## Staphylococcus aureus Sensor protein VraS (SAOUHSC_02099) [Q2FX08]

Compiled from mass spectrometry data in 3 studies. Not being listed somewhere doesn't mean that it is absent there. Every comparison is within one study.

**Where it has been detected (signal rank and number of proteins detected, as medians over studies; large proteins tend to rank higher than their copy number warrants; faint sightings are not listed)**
- cultured cells	no. 830 of 1300 (1 study)

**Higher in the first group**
- ciprofloxacin-resistant Staphylococcus aureus (strain NCTC 8325 background) vs ciprofloxacin-sensitive Staphylococcus aureus (strain NCTC 8325 background); ciprofloxacin-resistant vs ciprofloxacin-sensitive strain, both in TSB medium: 1.6× (n=3)
- Staphylococcus aureus NCTC 8325 cultures in exponential growth phase; 3.13 µM I16 vs DMSO, exponential phase: 2.9× (n=3)
- Staphylococcus aureus NCTC 8325 cultures in stationary growth phase; 3.13 µM I16 vs DMSO, stationary phase: 2.9× (n=3)